== Rattus norvegicus Uncharacterized protein C10orf62 homolog (Q6AYN3) ==

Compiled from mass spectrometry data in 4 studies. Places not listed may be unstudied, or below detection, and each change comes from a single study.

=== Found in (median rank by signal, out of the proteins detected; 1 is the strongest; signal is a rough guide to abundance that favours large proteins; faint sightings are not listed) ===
  testis — no. 1200 of 2900 (3 studies, 1100 to 3100)

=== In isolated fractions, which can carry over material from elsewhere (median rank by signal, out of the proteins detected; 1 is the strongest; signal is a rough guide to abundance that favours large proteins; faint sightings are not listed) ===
  spermatids, manchette — no. 380 of 1700 (1 study)

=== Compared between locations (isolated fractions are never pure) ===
  testis vs liver, both fresh frozen, in Rattus norvegicus: quantified only in testis frozen (n=4)